## Proteins of the HDL fraction of postprandial mouse serum [1-305 of 611]

High-density lipoprotein (HDL) was floated from the serum of male C57BL/6 mice. The mice had been fed a high-fat diet and gavaged with cream after a fast, then bled an hour later. HDL is the densest lipoprotein class and is collected just above the lipoprotein-free bottom of the gradient. The work asked which serum carriers transport FAHFAs, bioactive branched fatty acid esters of hydroxy fatty acids.

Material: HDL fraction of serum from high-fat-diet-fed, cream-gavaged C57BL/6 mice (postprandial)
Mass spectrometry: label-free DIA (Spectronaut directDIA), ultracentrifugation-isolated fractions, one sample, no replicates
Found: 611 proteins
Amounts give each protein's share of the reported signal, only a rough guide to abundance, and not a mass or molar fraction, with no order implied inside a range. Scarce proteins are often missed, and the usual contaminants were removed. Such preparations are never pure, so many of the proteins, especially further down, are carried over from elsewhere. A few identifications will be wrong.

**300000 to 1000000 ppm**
gene_name	accession	annotated_in
Alb	P07724	secreted
Apoa1	Q00623	secreted

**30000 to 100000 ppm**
gene	accession	annotated_in
H2-Q10	P01898	membrane
Serpina1a	P07758	secreted

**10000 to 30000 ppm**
gene	accession	annotated_in
Apoc1	P34928	secreted
Apoe	P08226	secreted and extracellular space
H2-Q8	P14430	membrane
Hbb-bs	A8DUK4	
Serpina1b	P22599	secreted
Serpina1d	Q00897	secreted
Serpina3k	P07759	secreted
Ttr	P07309	secreted

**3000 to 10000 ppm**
symbol	protein_id	annotated_in
Apoa4	P06728	secreted
Apoc2	Q05020	secreted
Apoc4	Q61268	secreted
Apod	P51910	secreted
Apoh	Q01339	secreted
Apom	Q9Z1R3	secreted
B2m	P01887	secreted
Ces1c	P23953	endoplasmic reticulum
Cfb	P04186	secreted and cell surface
Gc	P21614	secreted
Hpx	Q91X72	secreted
Kng1	O08677	secreted and extracellular space
Saa4	P31532	secreted
Serpinc1	P32261	secreted and extracellular space
Tf	Q921I1	secreted

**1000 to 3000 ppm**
gene	accession	annotated_in
Apoa2	P09813	secreted
Apob	E9Q414	cytoplasm and secreted
Apoc3	P33622	secreted
C3	P01027	secreted and cell surface
F2	P19221	
Fetub	Q9QXC1	secreted
Gsn	P13020	cytoplasm and cytoskeleton
H2-L	P01897	membrane
Hba	P01942	
Ighg3	P03987	cell membrane and secreted
Itih4	A6X935	secreted
Lcat	P16301	secreted
Mup10	A2BIN1	
Pf4	Q9Z126	secreted
Pltp	P55065	secreted and nucleus
Pon1	P52430	secreted and extracellular space
Ppbp	Q9EQI5	
Rbp4	Q00724	secreted
Serpina3m	Q03734	secreted
Serpina3n	Q91WP6	secreted
Serpinf2	Q61247	secreted

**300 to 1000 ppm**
symbol	accession	annotated_in
Agt	P11859	secreted
Ahsg	P29699	secreted
Azgp1	Q64726	secreted
C4b	P01029	secreted and cell surface
Cfh	P06909	secreted
Cfhr2	A0A668KLU9	
Clu	Q06890	secreted and nucleus
Cpn2	Q9DBB9	secreted
Fga	E9PV24	secreted
Gpx3	P46412	secreted
Hp	Q61646	secreted
Hrg	Q9ESB3	secreted
Ighg2b	P01867	cell membrane and secreted
Ighg2c	F6TQW2	
Igkv6-23	A0A140T8N5	
Mug1	P28665	secreted
Orm1	Q60590	secreted
Pcyox1	Q9CQF9	lysosome
Plg	P20918	secreted
Psap	Q61207	secreted and lysosome
Selenop	P70274	secreted
Serpina1e	Q00898	secreted
Serpina6	Q06770	secreted
Serpind1	P49182	
Tfpi	O54819	secreted
Thbs1	P35441	secreted and cell surface
Vtn	P29788	secreted and extracellular space

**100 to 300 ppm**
gene_name	protein_id	annotated_in
Acta1	P68134	cytoplasm and cytoskeleton
Afm	O89020	secreted
Apon	G3X9D6	
Bpifa2	P07743	secreted
C9	P06683	secreted and target cell membrane
Cfd	P03953	secreted
Cfi	Q61129	secreted and extracellular space
Cp	Q61147	secreted
Cpn1	Q9JJN5	secreted and extracellular space
Cst6	Q9D1B1	
Egfr	Q01279	cell membrane and endoplasmic reticulum
F13b	Q07968	secreted
Fabp1	P12710	cytoplasm
Fabp4	P04117	cytoplasm and nucleus
Gp5	O08742	membrane
Gpld1	O70362	secreted
Igfals	P70389	secreted and extracellular space
Ighg1	P01869	cell membrane
Il1rap	Q61730	cell membrane and secreted
Inhca	Q9DBD0	secreted
Itih1	Q61702	secreted
Itih2	Q61703	secreted
Kng2	Q6S9I3	
Lrg1	Q91XL1	
Lum	P51885	secreted and extracellular space
Lyz2	P08905	secreted
Mup3	P04939	secreted
Mup7	E9QA79	
Mup8	E9PVW0	
Pglyrp2	Q8VCS0	secreted and membrane
Pla2g7	Q60963	secreted and extracellular space
Qsox1	Q8BND5	Golgi and secreted
Saa1	P05366	secreted
Saa2	P05367	secreted
Serpina10	Q8R121	secreted
Serpina7	P61939	secreted
Serpinf1	P97298	secreted and melanosome
Serping1	P97290	secreted
Spp2	Q8K1I3	secreted
Tcn2	O88968	secreted

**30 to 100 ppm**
gene	accession	annotated_in
Actb/Actg1	P60710	cytoplasm and cytoskeleton
Adipoq	Q60994	secreted
AI182371	A2AS37	
Ambp	Q07456	secreted and endoplasmic reticulum
Amy1	P00687	secreted
Apof	Q91V80	secreted
Arf3/Arf1/Arf2	P61205	Golgi and cytoplasm
Blvrb	Q923D2	cytoplasm
C1s1	Q8CG14	secreted and cell surface
C5	P06684	secreted and target cell membrane
C6	E9Q6D8	secreted and target cell membrane
C7	D3YXF5	secreted and target cell membrane
C8b	Q8BH35	secreted and target cell membrane
Ca1	P13634	cytoplasm
Ca2	P00920	cytoplasm and cell membrane
Ca3	P16015	cytoplasm
Ces1b	D3Z5G7	
Ces2c	Q91WG0	microsome and endoplasmic reticulum
Cfhr4	E9Q8B5	
Cpb2	Q9JHH6	secreted
Crp	P14847	secreted
Cst3	P21460	secreted
Ctsb	P10605	lysosome and melanosome
Ctsd	P18242	lysosome and melanosome
F10	O88947	secreted
F12	Q80YC5	secreted
Gpd1	P13707	cytoplasm
H2-Q4	Q8HWB2	
Icam1	P13597	membrane
Ifnar2	O35664	cell membrane and secreted
Igha	A0A0A6YXW6	
Ighv1-34	A0A075B5V2	
Ighv1-81	A0A075B5Y4	
Ighv2-6	A0A075B6A7	
Igkv1-122	A0A140T8M9	
Igkv1-135	A0A0B4J1H7	
Igkv5-39	A0A075B5M7	
Igkv6-15	A0A140T8M5	
Igkv8-28	A0A075B5N3	
Itih3	Q61704	secreted
Klkb1	P26262	secreted
Lbp	Q61805	secreted and cytoplasmic granule membrane
Lipc	P27656	secreted
Man1a1	P45700	Golgi
Mbl2	P41317	secreted
Mdh1	P14152	cytoplasm and cytosol
Mup20	Q5FW60	secreted
Mup21	Q80YX8	
P01671	P01671	
P06330	P06330	
P18528	P18528	
Pi16	Q9ET66	secreted
Ppia	P17742	cytoplasm and secreted
Prdx1	P35700	cytoplasm
Prdx2	Q61171	cytoplasm
Proc	P33587	secreted and Golgi
Pzp	Q61838	secreted
Sell	P18337	cell membrane
Serpine2	Q07235	secreted and extracellular space
Slc4a1	P04919	cell membrane and basolateral cell membrane
Vcam1	P29533	cell membrane and secreted
Vnn1	Q9Z0K8	cell membrane

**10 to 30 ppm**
gene	accession	annotated_in
Adgre5	Q9Z0M6	cell membrane and secreted
Adh1	P00329	cytoplasm
Albfm1	F8VQ07	
Amy2a5	P00688	secreted and extracellular space
Angptl3	Q9R182	secreted and cell projection
Ank1	Q02357	cytoplasm and cytoskeleton
Antxr2	Q6DFX2	membrane
Apcs	P12246	secreted
Arhgdia	Q99PT1	cytoplasm
Arsg	Q3TYD4	lysosome
B4galt1	P15535	Golgi and cell membrane
Bpgm	P15327	
Bsg	P18572	cell membrane and photoreceptor inner segment
Btd	Q8CIF4	secreted and extracellular space
C2	P21180	secreted and cell surface
C4a	A0AAQ4VMX2	secreted and synapse
C4bpa	P08607	secreted
C8a	Q8K182	secreted and target cell membrane
C8g	Q8VCG4	secreted and target cell membrane
Cd300lg	Q1ERP8	apical cell membrane and basolateral cell membrane
Cd34	Q64314	membrane
Ces2e	Q8BK48	microsome
Cfhr1	Q61406	
Cfl1	P18760	nucleus and cytoplasm
Cfl2	P45591	nucleus and cytoplasm
Ckm	P07310	cytoplasm
Cpq	Q9WVJ3	endoplasmic reticulum and Golgi
Csf1r	P09581	cell membrane
Ctse	P70269	endosome
Ctss	O70370	lysosome and secreted
Cxcl5	P50228	secreted
Cyb5a	P56395	endoplasmic reticulum and microsome membrane
Dbi	P31786	endoplasmic reticulum and Golgi
Dnase1	P49183	secreted and zymogen granule
Dsp	E9Q557	cell junction and desmosome
Ecm1	Q61508	secreted and extracellular space
Eef1a1	P10126	cytoplasm and nucleus
Eno1	P17182	cytoplasm and cell membrane
Enpp7	Q3TIW9	cell membrane
F5	O88783	secreted
F7	P70375	secreted
F9	P16294	secreted
Fabp3	P11404	cytoplasm
Fah	P35505	
Fn1	P11276	secreted and extracellular space
Gapdh	P16858	cytoplasm and cytosol
Ghr	P16882	cell membrane and secreted
Glo1	Q9CPU0	
Gpx1	P11352	cytoplasm and mitochondrion
Habp2	Q8K0D2	secreted
Hgfac	Q9R098	secreted
Igf1	P05017	secreted
Igfbp3	P47878	secreted
Ighv1-69	A0A0G2JFS5	
Ighv1-85	A0A075B5Y6	
Ighv10-1	A0A0B4J1J6	
Ighv5-16	A0A075B5R0	
Ighv5-17	A0A075B5R1	
Ighv5-9-1	A0A0A6YVS4	
Ighv6-3	A0A075B5T2	
Ighv9-3	A0A0B4J1J5	
Igkc	P01837	
Igkv12-44	A0A140T8M2	
Igkv2-137	A0A0B4J1H6	
Igkv3-7	A0A075B5N9	
Igkv5-48	P01642	
Igkv6-20	A0A140T8P2	
Iglc1	P01843	
Ihh	P97812	cell membrane and endoplasmic reticulum
Itga2	Q62469	membrane
Itgam	P05555	cell membrane and membrane raft
Itgb1	P09055	cell membrane and cell projection
Itgb2	P11835	cell membrane and membrane raft
Lcp1	Q61233	cytoplasm and cytoskeleton
Ldha	P06151	cytoplasm
Lgals1	P16045	secreted and extracellular space
Lifr	P42703	cell membrane and secreted
Lipo3	Q3UT41	
Masp2	Q91WP0	secreted
Mbl1	P39039	secreted
Msn	P26041	cell membrane and cytoplasm
Mst1	P26928	secreted
Olfm1	O88998	secreted and synapse
Olfm3	P63056	secreted and synapse
Orm2	P07361	secreted
P01662	P01662	
P01668	P01668	
P03977	P03977	
P18526	P18526	
Park7	Q99LX0	cell membrane and cytoplasm
Pcyox1l	Q8C7K6	secreted
Pdgfc	Q8CI19	cytoplasm and cytosol
Pfn1	P62962	cytoplasm and cytoskeleton
Pgam1	Q9DBJ1	
Pgk1	P09411	cytoplasm and cytosol
Pgm1	Q9D0F9	cytoplasm
Pkm	P52480	cytoplasm and nucleus
Pon3	Q62087	secreted and extracellular space
Ppic	P30412	cytoplasm
Prdx6	O08709	cytoplasm and lysosome
Pros1	Q08761	secreted
Proz	Q9CQW3	secreted
Rab11b	P46638	recycling endosome membrane and cytoplasmic vesicle
Rab1b	Q9D1G1	cytoplasm and membrane
Rab5a	Q9CQD1	cell membrane and early endosome membrane
Rac3/Rac1/Rac2	P60764	cytoplasm and endomembrane system
Rbp2	Q08652	cytoplasm
Rdx	P26043	cell membrane and cytoplasm
Sar1b	Q9CQC9	endoplasmic reticulum and Golgi
Scgb1a1	Q06318	secreted
Selenbp1	P17563	nucleus and cytoplasm
Serpina3c	P29621	secreted
Slpi	P97430	secreted
Sod1	P08228	cytoplasm and nucleus
Sod3	O09164	secreted and extracellular space
Sord	Q64442	mitochondrion and cell projection
Tgfbi	P82198	secreted and extracellular space
Tpi1	P17751	cytoplasm
Txn	P10639	nucleus and cytoplasm
Ubb/Ubc/Rps27a/…	P0CG49	cytoplasm and nucleus
Vat1	Q62465	cytoplasm and mitochondrion
Vwf	Q8CIZ8	secreted and extracellular space
Ywhaq	P68254	cytoplasm

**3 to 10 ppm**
gene	accession
Arg1	Q61176
Cotl1	Q9CQI6
Ighv1-15	A0A0A6YXA5
Ighv4-1	A0A075B5R5
Igkv12-46	A0A140T8P6

Albumin and apolipoprotein A-I dominate. Albumin is so abundant in serum that it carries over into the dense HDL cut. HDL-associated proteins such as apoM, LCAT, paraoxonase 1 and phospholipid transfer protein are present, while beta-globin and hemoglobin alpha point to some hemolysis of the blood sample.